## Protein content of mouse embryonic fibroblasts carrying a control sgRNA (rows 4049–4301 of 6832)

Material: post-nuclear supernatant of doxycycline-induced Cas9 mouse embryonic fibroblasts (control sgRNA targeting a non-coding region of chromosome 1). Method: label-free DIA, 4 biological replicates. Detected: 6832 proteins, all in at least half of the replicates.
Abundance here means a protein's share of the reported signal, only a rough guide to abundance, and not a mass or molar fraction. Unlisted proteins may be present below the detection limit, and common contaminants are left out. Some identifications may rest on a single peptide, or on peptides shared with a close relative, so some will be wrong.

{"rank": 4049, "gene_name": "Agtpbp1", "protein_id": "Q641K1", "abundance (ppm)": 13}
{"rank": 4050, "gene_name": "Myd88", "protein_id": "P22366", "abundance (ppm)": 13}
{"rank": 4051, "gene_name": "Limd1", "protein_id": "Q9QXD8", "abundance (ppm)": 13}
{"rank": 4052, "gene_name": "Cxxc1", "protein_id": "Q9CWW7", "abundance (ppm)": 13}
{"rank": 4053, "gene_name": "Mrpl34", "protein_id": "Q99N91", "abundance (ppm)": 13}
{"rank": 4054, "gene_name": "Tubal3", "protein_id": "Q3UX10", "abundance (ppm)": 13}
{"rank": 4055, "gene_name": "Rnf13", "protein_id": "O54965", "abundance (ppm)": 13}
{"rank": 4056, "gene_name": "Rps6ka1", "protein_id": "P18653", "abundance (ppm)": 13}
{"rank": 4057, "gene_name": "Sec14l1", "protein_id": "A8Y5H7", "abundance (ppm)": 13}
{"rank": 4058, "gene_name": "Cpne2", "protein_id": "P59108", "abundance (ppm)": 13}
{"rank": 4059, "gene_name": "Crlf3", "protein_id": "Q9Z2L7", "abundance (ppm)": 13}
{"rank": 4060, "gene_name": "Glmn", "protein_id": "Q8BZM1", "abundance (ppm)": 13}
{"rank": 4061, "gene_name": "Ncbp2", "protein_id": "Q9CQ49", "abundance (ppm)": 13}
{"rank": 4062, "gene_name": "Arrb2", "protein_id": "Q91YI4", "abundance (ppm)": 13}
{"rank": 4063, "gene_name": "Espl1", "protein_id": "P60330", "abundance (ppm)": 13}
{"rank": 4064, "gene_name": "Abi2", "protein_id": "P62484", "abundance (ppm)": 13}
{"rank": 4065, "gene_name": "Top3b", "protein_id": "Q9Z321", "abundance (ppm)": 13}
{"rank": 4066, "gene_name": "Cwc15", "protein_id": "Q9JHS9", "abundance (ppm)": 13}
{"rank": 4067, "gene_name": "Cox7a2l", "protein_id": "Q61387", "abundance (ppm)": 13}
{"rank": 4068, "gene_name": "Gclc", "protein_id": "P97494", "abundance (ppm)": 13}
{"rank": 4069, "gene_name": "Ptpn9", "protein_id": "O35239", "abundance (ppm)": 13}
{"rank": 4070, "gene_name": "Zzef1", "protein_id": "Q5SSH7", "abundance (ppm)": 13}
{"rank": 4071, "gene_name": "Numbl", "protein_id": "O08919", "abundance (ppm)": 13}
{"rank": 4072, "gene_name": "Adat3", "protein_id": "Q6PAT0", "abundance (ppm)": 13}
{"rank": 4073, "gene_name": "Cstf2t", "protein_id": "Q8C7E9", "abundance (ppm)": 13}
{"rank": 4074, "gene_name": "Trabd", "protein_id": "Q99JY4", "abundance (ppm)": 13}
{"rank": 4075, "gene_name": "Gstt3", "protein_id": "Q99L20", "abundance (ppm)": 13}
{"rank": 4076, "gene_name": "H2-K1", "protein_id": "P01901", "abundance (ppm)": 13}
{"rank": 4077, "gene_name": "Mrm3", "protein_id": "Q5ND52", "abundance (ppm)": 13}
{"rank": 4078, "gene_name": "Rlig1", "protein_id": "Q8BHN7", "abundance (ppm)": 13}
{"rank": 4079, "gene_name": "Arhgap29", "protein_id": "Q8CGF1", "abundance (ppm)": 13}
{"rank": 4080, "gene_name": "Ipo8", "protein_id": "Q7TMY7", "abundance (ppm)": 13}
{"rank": 4081, "gene_name": "Abhd11", "protein_id": "Q8K4F5", "abundance (ppm)": 13}
{"rank": 4082, "gene_name": "Zmynd8", "protein_id": "A2A484", "abundance (ppm)": 13}
{"rank": 4083, "gene_name": "Thg1l", "protein_id": "Q9CY52", "abundance (ppm)": 13}
{"rank": 4084, "gene_name": "Tmem41b", "protein_id": "Q8K1A5", "abundance (ppm)": 13}
{"rank": 4085, "gene_name": "Ctnna2", "protein_id": "Q61301", "abundance (ppm)": 13}
{"rank": 4086, "gene_name": "Dcun1d1", "protein_id": "Q9QZ73", "abundance (ppm)": 13}
{"rank": 4087, "gene_name": "Selenot", "protein_id": "P62342", "abundance (ppm)": 12}
{"rank": 4088, "gene_name": "D17h6s53e", "protein_id": "Q9Z1R4", "abundance (ppm)": 12}
{"rank": 4089, "gene_name": "Vps39", "protein_id": "Q8R5L3", "abundance (ppm)": 12}
{"rank": 4090, "gene_name": "Dcaf13", "protein_id": "Q6PAC3", "abundance (ppm)": 12}
{"rank": 4091, "gene_name": "Sik3", "protein_id": "Q6P4S6", "abundance (ppm)": 12}
{"rank": 4092, "gene_name": "Nrf1", "protein_id": "Q9WU00", "abundance (ppm)": 12}
{"rank": 4093, "gene_name": "Rsl24d1", "protein_id": "Q99L28", "abundance (ppm)": 12}
{"rank": 4094, "gene_name": "Cert1", "protein_id": "Q9EQG9", "abundance (ppm)": 12}
{"rank": 4095, "gene_name": "Rab11fip1", "protein_id": "Q9D620", "abundance (ppm)": 12}
{"rank": 4096, "gene_name": "Lpcat1", "protein_id": "Q3TFD2", "abundance (ppm)": 12}
{"rank": 4097, "gene_name": "Fpgs", "protein_id": "P48760", "abundance (ppm)": 12}
{"rank": 4098, "gene_name": "Atp11c", "protein_id": "Q9QZW0", "abundance (ppm)": 12}
{"rank": 4099, "gene_name": "Lmod1", "protein_id": "Q8BVA4", "abundance (ppm)": 12}
{"rank": 4100, "gene_name": "Loxl4", "protein_id": "Q924C6", "abundance (ppm)": 12}
{"rank": 4101, "gene_name": "Tsc2", "protein_id": "Q61037", "abundance (ppm)": 12}
{"rank": 4102, "gene_name": "Utp25", "protein_id": "Q8BTT6", "abundance (ppm)": 12}
{"rank": 4103, "gene_name": "Ate1", "protein_id": "Q9Z2A5", "abundance (ppm)": 12}
{"rank": 4104, "gene_name": "Zyg11b", "protein_id": "Q3UFS0", "abundance (ppm)": 12}
{"rank": 4105, "gene_name": "Cox20", "protein_id": "Q9D7J4", "abundance (ppm)": 12}
{"rank": 4106, "gene_name": "Sft2d3", "protein_id": "Q9CSV6", "abundance (ppm)": 12}
{"rank": 4107, "gene_name": "Tom1", "protein_id": "O88746", "abundance (ppm)": 12}
{"rank": 4108, "gene_name": "Rictor", "protein_id": "Q6QI06", "abundance (ppm)": 12}
{"rank": 4109, "gene_name": "Fnbp1", "protein_id": "Q80TY0", "abundance (ppm)": 12}
{"rank": 4110, "gene_name": "Rab11fip5", "protein_id": "Q8R361", "abundance (ppm)": 12}
{"rank": 4111, "gene_name": "Chpt1", "protein_id": "Q8C025", "abundance (ppm)": 12}
{"rank": 4112, "gene_name": "Ptpmt1", "protein_id": "Q66GT5", "abundance (ppm)": 12}
{"rank": 4113, "gene_name": "Timm29", "protein_id": "Q8BGX2", "abundance (ppm)": 12}
{"rank": 4114, "gene_name": "Trappc11", "protein_id": "B2RXC1", "abundance (ppm)": 12}
{"rank": 4115, "gene_name": "Mob2", "protein_id": "Q8VI63", "abundance (ppm)": 12}
{"rank": 4116, "gene_name": "Strbp", "protein_id": "Q91WM1", "abundance (ppm)": 12}
{"rank": 4117, "gene_name": "Cd2bp2", "protein_id": "Q9CWK3", "abundance (ppm)": 12}
{"rank": 4118, "gene_name": "Suds3", "protein_id": "Q8BR65", "abundance (ppm)": 12}
{"rank": 4119, "gene_name": "Bola2", "protein_id": "Q8BGS2", "abundance (ppm)": 12}
{"rank": 4120, "gene_name": "Selenoo", "protein_id": "Q9DBC0", "abundance (ppm)": 12}
{"rank": 4121, "gene_name": "Nme7", "protein_id": "Q9QXL8", "abundance (ppm)": 12}
{"rank": 4122, "gene_name": "Acyp1", "protein_id": "P56376", "abundance (ppm)": 12}
{"rank": 4123, "gene_name": "Dnajc14", "protein_id": "Q921R4", "abundance (ppm)": 12}
{"rank": 4124, "gene_name": "Gins1", "protein_id": "Q9CZ15", "abundance (ppm)": 12}
{"rank": 4125, "gene_name": "Cers6", "protein_id": "Q8C172", "abundance (ppm)": 12}
{"rank": 4126, "gene_name": "Klf5", "protein_id": "Q9Z0Z7", "abundance (ppm)": 12}
{"rank": 4127, "gene_name": "Itpr1", "protein_id": "P11881", "abundance (ppm)": 12}
{"rank": 4128, "gene_name": "Spg21", "protein_id": "Q9CQC8", "abundance (ppm)": 12}
{"rank": 4129, "gene_name": "Mxra7", "protein_id": "Q9CZH7", "abundance (ppm)": 12}
{"rank": 4130, "gene_name": "Arl6ip6", "protein_id": "Q8BH07", "abundance (ppm)": 12}
{"rank": 4131, "gene_name": "Commd5", "protein_id": "Q8R395", "abundance (ppm)": 12}
{"rank": 4132, "gene_name": "Siva1", "protein_id": "O54926", "abundance (ppm)": 12}
{"rank": 4133, "gene_name": "Noc2l", "protein_id": "Q9WV70", "abundance (ppm)": 12}
{"rank": 4134, "gene_name": "Mycbp2", "protein_id": "Q7TPH6", "abundance (ppm)": 12}
{"rank": 4135, "gene_name": "Col18a1", "protein_id": "P39061", "abundance (ppm)": 12}
{"rank": 4136, "gene_name": "Auh", "protein_id": "Q9JLZ3", "abundance (ppm)": 12}
{"rank": 4137, "gene_name": "Edem3", "protein_id": "Q2HXL6", "abundance (ppm)": 12}
{"rank": 4138, "gene_name": "Fam83h", "protein_id": "Q148V8", "abundance (ppm)": 12}
{"rank": 4139, "gene_name": "Tor3a", "protein_id": "Q9ER38", "abundance (ppm)": 12}
{"rank": 4140, "gene_name": "Cdkal1", "protein_id": "Q91WE6", "abundance (ppm)": 12}
{"rank": 4141, "gene_name": "Lyplal1", "protein_id": "Q3UFF7", "abundance (ppm)": 12}
{"rank": 4142, "gene_name": "Flot1", "protein_id": "O08917", "abundance (ppm)": 12}
{"rank": 4143, "gene_name": "Ypel5", "protein_id": "P62700", "abundance (ppm)": 12}
{"rank": 4144, "gene_name": "Mtnd4", "protein_id": "P03911", "abundance (ppm)": 12}
{"rank": 4145, "gene_name": "Pnpo", "protein_id": "Q91XF0", "abundance (ppm)": 12}
{"rank": 4146, "gene_name": "Slc39a6", "protein_id": "Q8C145", "abundance (ppm)": 12}
{"rank": 4147, "gene_name": "Fitm2", "protein_id": "P59266", "abundance (ppm)": 12}
{"rank": 4148, "gene_name": "Gdpd1", "protein_id": "Q9CRY7", "abundance (ppm)": 12}
{"rank": 4149, "gene_name": "Atp6v0a2", "protein_id": "P15920", "abundance (ppm)": 12}
{"rank": 4150, "gene_name": "Rdh13", "protein_id": "Q8CEE7", "abundance (ppm)": 12}
{"rank": 4151, "gene_name": "Elof1", "protein_id": "P60003", "abundance (ppm)": 12}
{"rank": 4152, "gene_name": "Emg1", "protein_id": "O35130", "abundance (ppm)": 12}
{"rank": 4153, "gene_name": "Obi1", "protein_id": "Q8K2Y0", "abundance (ppm)": 12}
{"rank": 4154, "gene_name": "Ppie", "protein_id": "Q9QZH3", "abundance (ppm)": 12}
{"rank": 4155, "gene_name": "Lamtor3", "protein_id": "O88653", "abundance (ppm)": 12}
{"rank": 4156, "gene_name": "Psme3ip1", "protein_id": "Q91WE2", "abundance (ppm)": 12}
{"rank": 4157, "gene_name": "Flad1", "protein_id": "Q8R123", "abundance (ppm)": 12}
{"rank": 4158, "gene_name": "Elp6", "protein_id": "Q8BK75", "abundance (ppm)": 12}
{"rank": 4159, "gene_name": "Dnlz", "protein_id": "Q9D113", "abundance (ppm)": 12}
{"rank": 4160, "gene_name": "Dmap1", "protein_id": "Q9JI44", "abundance (ppm)": 12}
{"rank": 4161, "gene_name": "Bcs1l", "protein_id": "Q9CZP5", "abundance (ppm)": 12}
{"rank": 4162, "gene_name": "Snapin", "protein_id": "Q9Z266", "abundance (ppm)": 12}
{"rank": 4163, "gene_name": "Dlgap4", "protein_id": "B1AZP2", "abundance (ppm)": 12}
{"rank": 4164, "gene_name": "Xpo6", "protein_id": "Q924Z6", "abundance (ppm)": 12}
{"rank": 4165, "gene_name": "Ptcd2", "protein_id": "Q8R3K3", "abundance (ppm)": 12}
{"rank": 4166, "gene_name": "Tbc1d5", "protein_id": "Q80XQ2", "abundance (ppm)": 12}
{"rank": 4167, "gene_name": "Erich1", "protein_id": "E9PY43", "abundance (ppm)": 12}
{"rank": 4168, "gene_name": "B4galt1", "protein_id": "P15535", "abundance (ppm)": 12}
{"rank": 4169, "gene_name": "Rbm6", "protein_id": "Q3ULB0", "abundance (ppm)": 12}
{"rank": 4170, "gene_name": "Amdhd2", "protein_id": "Q8JZV7", "abundance (ppm)": 12}
{"rank": 4171, "gene_name": "Synj2bp", "protein_id": "Q9D6K5", "abundance (ppm)": 12}
{"rank": 4172, "gene_name": "Acbd5", "protein_id": "Q5XG73", "abundance (ppm)": 12}
{"rank": 4173, "gene_name": "Cacna1a", "protein_id": "P97445", "abundance (ppm)": 12}
{"rank": 4174, "gene_name": "Ints5", "protein_id": "Q8CHT3", "abundance (ppm)": 12}
{"rank": 4175, "gene_name": "Syde1", "protein_id": "Q9DBZ9", "abundance (ppm)": 12}
{"rank": 4176, "gene_name": "Ak6", "protein_id": "Q8VCP8", "abundance (ppm)": 12}
{"rank": 4177, "gene_name": "Ezh2", "protein_id": "Q61188", "abundance (ppm)": 12}
{"rank": 4178, "gene_name": "Relb", "protein_id": "Q04863", "abundance (ppm)": 12}
{"rank": 4179, "gene_name": "Dpcd", "protein_id": "Q8BPA8", "abundance (ppm)": 12}
{"rank": 4180, "gene_name": "Slc35a1", "protein_id": "Q61420", "abundance (ppm)": 12}
{"rank": 4181, "gene_name": "Herc1", "protein_id": "E9PZP8", "abundance (ppm)": 12}
{"rank": 4182, "gene_name": "Ivns1abp", "protein_id": "Q920Q8", "abundance (ppm)": 12}
{"rank": 4183, "gene_name": "Rabif", "protein_id": "Q91X96", "abundance (ppm)": 12}
{"rank": 4184, "gene_name": "Chuk", "protein_id": "Q60680", "abundance (ppm)": 12}
{"rank": 4185, "gene_name": "Plpp3", "protein_id": "Q99JY8", "abundance (ppm)": 12}
{"rank": 4186, "gene_name": "Tgs1", "protein_id": "Q923W1", "abundance (ppm)": 12}
{"rank": 4187, "gene_name": "Ckap2", "protein_id": "Q3V1H1", "abundance (ppm)": 12}
{"rank": 4188, "gene_name": "Timm17a", "protein_id": "Q9Z0V8", "abundance (ppm)": 12}
{"rank": 4189, "gene_name": "Nfat5", "protein_id": "Q9WV30", "abundance (ppm)": 12}
{"rank": 4190, "gene_name": "Rad23a", "protein_id": "P54726", "abundance (ppm)": 12}
{"rank": 4191, "gene_name": "Ipo13", "protein_id": "Q8K0C1", "abundance (ppm)": 12}
{"rank": 4192, "gene_name": "Alg3", "protein_id": "Q8K2A8", "abundance (ppm)": 12}
{"rank": 4193, "gene_name": "Pten", "protein_id": "O08586", "abundance (ppm)": 12}
{"rank": 4194, "gene_name": "Nfkbib", "protein_id": "Q60778", "abundance (ppm)": 12}
{"rank": 4195, "gene_name": "Fgfr1", "protein_id": "P16092", "abundance (ppm)": 12}
{"rank": 4196, "gene_name": "Nhsl3", "protein_id": "A2A7S8", "abundance (ppm)": 12}
{"rank": 4197, "gene_name": "Epb41", "protein_id": "P48193", "abundance (ppm)": 12}
{"rank": 4198, "gene_name": "Wdr74", "protein_id": "Q8VCG3", "abundance (ppm)": 12}
{"rank": 4199, "gene_name": "Phax", "protein_id": "Q9JJT9", "abundance (ppm)": 12}
{"rank": 4200, "gene_name": "Mtus1", "protein_id": "Q5HZI1", "abundance (ppm)": 12}
{"rank": 4201, "gene_name": "Git1", "protein_id": "Q68FF6", "abundance (ppm)": 12}
{"rank": 4202, "gene_name": "Scrn3", "protein_id": "Q3TMH2", "abundance (ppm)": 12}
{"rank": 4203, "gene_name": "Ythdc2", "protein_id": "B2RR83", "abundance (ppm)": 11}
{"rank": 4204, "gene_name": "Apaf1", "protein_id": "O88879", "abundance (ppm)": 11}
{"rank": 4205, "gene_name": "Cx3cl1", "protein_id": "O35188", "abundance (ppm)": 11}
{"rank": 4206, "gene_name": "Igfbp4", "protein_id": "P47879", "abundance (ppm)": 11}
{"rank": 4207, "gene_name": "Ckap2l", "protein_id": "Q7TS74", "abundance (ppm)": 11}
{"rank": 4208, "gene_name": "Maged1", "protein_id": "Q9QYH6", "abundance (ppm)": 11}
{"rank": 4209, "gene_name": "Tmem63a", "protein_id": "Q91YT8", "abundance (ppm)": 11}
{"rank": 4210, "gene_name": "Plk2", "protein_id": "P53351", "abundance (ppm)": 11}
{"rank": 4211, "gene_name": "Recql", "protein_id": "Q9Z129", "abundance (ppm)": 11}
{"rank": 4212, "gene_name": "Tent4b", "protein_id": "Q68ED3", "abundance (ppm)": 11}
{"rank": 4213, "gene_name": "Ncoa6", "protein_id": "Q9JL19", "abundance (ppm)": 11}
{"rank": 4214, "gene_name": "Aven", "protein_id": "Q9D9K3", "abundance (ppm)": 11}
{"rank": 4215, "gene_name": "Lgals3bp", "protein_id": "Q07797", "abundance (ppm)": 11}
{"rank": 4216, "gene_name": "Wdr62", "protein_id": "Q3U3T8", "abundance (ppm)": 11}
{"rank": 4217, "gene_name": "Mapk9", "protein_id": "Q9WTU6", "abundance (ppm)": 11}
{"rank": 4218, "gene_name": "Cd82", "protein_id": "P40237", "abundance (ppm)": 11}
{"rank": 4219, "gene_name": "Rab3ip", "protein_id": "Q68EF0", "abundance (ppm)": 11}
{"rank": 4220, "gene_name": "Rpusd1", "protein_id": "Q8VCZ8", "abundance (ppm)": 11}
{"rank": 4221, "gene_name": "Micos13", "protein_id": "Q8R404", "abundance (ppm)": 11}
{"rank": 4222, "gene_name": "Rbbp9", "protein_id": "O88851", "abundance (ppm)": 11}
{"rank": 4223, "gene_name": "Tmppe", "protein_id": "D3Z286", "abundance (ppm)": 11}
{"rank": 4224, "gene_name": "Kct2", "protein_id": "Q8K201", "abundance (ppm)": 11}
{"rank": 4225, "gene_name": "Tspan9", "protein_id": "Q8BJU2", "abundance (ppm)": 11}
{"rank": 4226, "gene_name": "Zdhhc6", "protein_id": "Q9CPV7", "abundance (ppm)": 11}
{"rank": 4227, "gene_name": "Nrde2", "protein_id": "Q80XC6", "abundance (ppm)": 11}
{"rank": 4228, "gene_name": "Sco1", "protein_id": "Q5SUC9", "abundance (ppm)": 11}
{"rank": 4229, "gene_name": "Chka", "protein_id": "O54804", "abundance (ppm)": 11}
{"rank": 4230, "gene_name": "Fadd", "protein_id": "Q61160", "abundance (ppm)": 11}
{"rank": 4231, "gene_name": "Tspan14", "protein_id": "Q8QZY6", "abundance (ppm)": 11}
{"rank": 4232, "gene_name": "Med25", "protein_id": "Q8VCB2", "abundance (ppm)": 11}
{"rank": 4233, "gene_name": "Srp19", "protein_id": "Q9D7A6", "abundance (ppm)": 11}
{"rank": 4234, "gene_name": "Stard3nl", "protein_id": "Q9DCI3", "abundance (ppm)": 11}
{"rank": 4235, "gene_name": "Rab30", "protein_id": "Q923S9", "abundance (ppm)": 11}
{"rank": 4236, "gene_name": "Crat", "protein_id": "P47934", "abundance (ppm)": 11}
{"rank": 4237, "gene_name": "Pdlim4", "protein_id": "P70271", "abundance (ppm)": 11}
{"rank": 4238, "gene_name": "Parg", "protein_id": "O88622", "abundance (ppm)": 11}
{"rank": 4239, "gene_name": "Stk25", "protein_id": "Q9Z2W1", "abundance (ppm)": 11}
{"rank": 4240, "gene_name": "Unc5b", "protein_id": "Q8K1S3", "abundance (ppm)": 11}
{"rank": 4241, "gene_name": "Cbx8", "protein_id": "Q9QXV1", "abundance (ppm)": 11}
{"rank": 4242, "gene_name": "Dnase2", "protein_id": "P56542", "abundance (ppm)": 11}
{"rank": 4243, "gene_name": "Ndufa11", "protein_id": "Q9D8B4", "abundance (ppm)": 11}
{"rank": 4244, "gene_name": "Msl1", "protein_id": "Q6PDM1", "abundance (ppm)": 11}
{"rank": 4245, "gene_name": "Mlh1", "protein_id": "Q9JK91", "abundance (ppm)": 11}
{"rank": 4246, "gene_name": "Rprd1a", "protein_id": "Q8VDS4", "abundance (ppm)": 11}
{"rank": 4247, "gene_name": "Lipa", "protein_id": "Q9Z0M5", "abundance (ppm)": 11}
{"rank": 4248, "gene_name": "Cant1", "protein_id": "Q8VCF1", "abundance (ppm)": 11}
{"rank": 4249, "gene_name": "Ric1", "protein_id": "Q69ZJ7", "abundance (ppm)": 11}
{"rank": 4250, "gene_name": "Cd151", "protein_id": "O35566", "abundance (ppm)": 11}
{"rank": 4251, "gene_name": "Rrad", "protein_id": "O88667", "abundance (ppm)": 11}
{"rank": 4252, "gene_name": "ENSEMBL:ENSBTAP00000034412", "protein_id": "ENSEMBL:ENSBTAP00000034412", "abundance (ppm)": 11}
{"rank": 4253, "gene_name": "Smcr8", "protein_id": "Q3UMB5", "abundance (ppm)": 11}
{"rank": 4254, "gene_name": "Gtf2h4", "protein_id": "O70422", "abundance (ppm)": 11}
{"rank": 4255, "gene_name": "Pbxip1", "protein_id": "Q3TVI8", "abundance (ppm)": 11}
{"rank": 4256, "gene_name": "Wdr44", "protein_id": "Q6NVE8", "abundance (ppm)": 11}
{"rank": 4257, "gene_name": "Ciao1", "protein_id": "Q99KN2", "abundance (ppm)": 11}
{"rank": 4258, "gene_name": "Kif1c", "protein_id": "O35071", "abundance (ppm)": 11}
{"rank": 4259, "gene_name": "Syne2", "protein_id": "Q6ZWQ0", "abundance (ppm)": 11}
{"rank": 4260, "gene_name": "Camsap2", "protein_id": "Q8C1B1", "abundance (ppm)": 11}
{"rank": 4261, "gene_name": "Fntb", "protein_id": "Q8K2I1", "abundance (ppm)": 11}
{"rank": 4262, "gene_name": "Ccs", "protein_id": "Q9WU84", "abundance (ppm)": 11}
{"rank": 4263, "gene_name": "Dnajb14", "protein_id": "Q149L6", "abundance (ppm)": 11}
{"rank": 4264, "gene_name": "Yeats2", "protein_id": "Q3TUF7", "abundance (ppm)": 11}
{"rank": 4265, "gene_name": "Cd81", "protein_id": "P35762", "abundance (ppm)": 11}
{"rank": 4266, "gene_name": "Ep400", "protein_id": "Q8CHI8", "abundance (ppm)": 11}
{"rank": 4267, "gene_name": "Chrac1", "protein_id": "Q9JKP8", "abundance (ppm)": 11}
{"rank": 4268, "gene_name": "Mettl2", "protein_id": "Q8BMK1", "abundance (ppm)": 11}
{"rank": 4269, "gene_name": "Nrm", "protein_id": "Q8VC65", "abundance (ppm)": 11}
{"rank": 4270, "gene_name": "Prcc", "protein_id": "Q9EQC8", "abundance (ppm)": 11}
{"rank": 4271, "gene_name": "Kbtbd2", "protein_id": "G3X9X1", "abundance (ppm)": 11}
{"rank": 4272, "gene_name": "Sf3b5", "protein_id": "Q923D4", "abundance (ppm)": 11}
{"rank": 4273, "gene_name": "Akap12", "protein_id": "Q9WTQ5", "abundance (ppm)": 11}
{"rank": 4274, "gene_name": "Pclaf", "protein_id": "Q9CQX4", "abundance (ppm)": 11}
{"rank": 4275, "gene_name": "Exog", "protein_id": "Q8C163", "abundance (ppm)": 11}
{"rank": 4276, "gene_name": "Uqcrh", "protein_id": "P99028", "abundance (ppm)": 11}
{"rank": 4277, "gene_name": "Agpat5", "protein_id": "Q9D1E8", "abundance (ppm)": 11}
{"rank": 4278, "gene_name": "Znf638", "protein_id": "Q61464", "abundance (ppm)": 11}
{"rank": 4279, "gene_name": "Slc6a9", "protein_id": "P28571", "abundance (ppm)": 11}
{"rank": 4280, "gene_name": "Ube2v2", "protein_id": "Q9D2M8", "abundance (ppm)": 11}
{"rank": 4281, "gene_name": "Ubr1", "protein_id": "O70481", "abundance (ppm)": 11}
{"rank": 4282, "gene_name": "Hddc2", "protein_id": "Q3SXD3", "abundance (ppm)": 11}
{"rank": 4283, "gene_name": "Ppp2r2d", "protein_id": "Q925E7", "abundance (ppm)": 11}
{"rank": 4284, "gene_name": "Ctcf", "protein_id": "Q61164", "abundance (ppm)": 11}
{"rank": 4285, "gene_name": "Chmp1a", "protein_id": "Q921W0", "abundance (ppm)": 11}
{"rank": 4286, "gene_name": "Epb41l1", "protein_id": "Q9Z2H5", "abundance (ppm)": 11}
{"rank": 4287, "gene_name": "Rhbdd1", "protein_id": "Q8BHC7", "abundance (ppm)": 11}
{"rank": 4288, "gene_name": "Ptcd1", "protein_id": "Q8C2E4", "abundance (ppm)": 11}
{"rank": 4289, "gene_name": "Spin1", "protein_id": "Q61142", "abundance (ppm)": 11}
{"rank": 4290, "gene_name": "Akt1s1", "protein_id": "Q9D1F4", "abundance (ppm)": 11}
{"rank": 4291, "gene_name": "Hsf1", "protein_id": "P38532", "abundance (ppm)": 11}
{"rank": 4292, "gene_name": "Fam20b", "protein_id": "Q8VCS3", "abundance (ppm)": 11}
{"rank": 4293, "gene_name": "Smap2", "protein_id": "Q7TN29", "abundance (ppm)": 11}
{"rank": 4294, "gene_name": "Trip11", "protein_id": "E9Q512", "abundance (ppm)": 11}
{"rank": 4295, "gene_name": "Pxk", "protein_id": "Q8BX57", "abundance (ppm)": 11}
{"rank": 4296, "gene_name": "St3gal5", "protein_id": "O88829", "abundance (ppm)": 11}
{"rank": 4297, "gene_name": "Abcc4", "protein_id": "E9Q236", "abundance (ppm)": 11}
{"rank": 4298, "gene_name": "Ogfod1", "protein_id": "Q3U0K8", "abundance (ppm)": 11}
{"rank": 4299, "gene_name": "Wipi1", "protein_id": "Q8R3E3", "abundance (ppm)": 11}
{"rank": 4300, "gene_name": "Cnot11", "protein_id": "Q9CWN7", "abundance (ppm)": 11}
{"rank": 4301, "gene_name": "Xrcc4", "protein_id": "Q924T3", "abundance (ppm)": 11}